## Mus musculus Unc5d – Netrin receptor UNC5D

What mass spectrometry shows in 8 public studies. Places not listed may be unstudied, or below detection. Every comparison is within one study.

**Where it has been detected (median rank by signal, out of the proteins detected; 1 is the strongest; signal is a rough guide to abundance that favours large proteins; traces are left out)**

* frontal cortex — #1100 of 4200 (1 study)
* cerebrospinal fluid — #1200 of 1900 (3 studies, 1100 to 1300)
* hypothalamus — #3300 of 6000 (1 study)
* cortical neurons — #4900 of 8600 (1 study)
* brain — #6500 of 9900 (1 study)

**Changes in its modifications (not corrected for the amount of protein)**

* S458 phosphorylation (Q8K1S2): cortex of 4-6 week-old mice; TrkC D240A;D242A knock-in vs wild type: 1.3-fold higher (n=4)